# Caenorhabditis elegans T24H10.1 – Putative transcription elongation factor S-II

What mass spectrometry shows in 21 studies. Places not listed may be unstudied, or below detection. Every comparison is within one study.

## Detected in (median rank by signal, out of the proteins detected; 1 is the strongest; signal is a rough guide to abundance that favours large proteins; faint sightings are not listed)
  whole animal: no. 1100 of 5000 (3 studies, 1100 to 1300)
  L4 larva: no. 1600 of 6000 (1 study)
  young adult: no. 1500 of 5200 (2 studies, 1400 to 1600)
  whole body: no. 1600 of 5200 (6 studies, 1100 to 2300)
  gonad: no. 1200 of 2500 (1 study)
  whole organism: no. 1900 of 4500 (5 studies, 820 to 2400)
  larva: no. 1900 of 3300 (1 study)
  dauer larva: no. 1900 of 3100 (1 study)
  gravid adult: no. 2200 of 3400 (1 study)

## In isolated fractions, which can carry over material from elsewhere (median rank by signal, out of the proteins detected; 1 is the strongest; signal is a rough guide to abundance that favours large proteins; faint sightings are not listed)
  whole-animal lysate, soluble fraction: no. 920 of 4000 (1 study)

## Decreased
  single whole adult Caenorhabditis elegans worms | adult day 5 vs adult day 1 | 1.9× (n=11)
  whole adult C. elegans worms | day 15 vs day 1 of adulthood, wild type | 1.9× (n=4)

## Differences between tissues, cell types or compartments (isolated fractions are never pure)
  Caenorhabditis elegans | gonad vs intestine, single-worm tissue | 5.4× higher (n=6)
  Caenorhabditis elegans | gonad vs intestine, tissue pooled from five worms | 3.2× higher (n=4)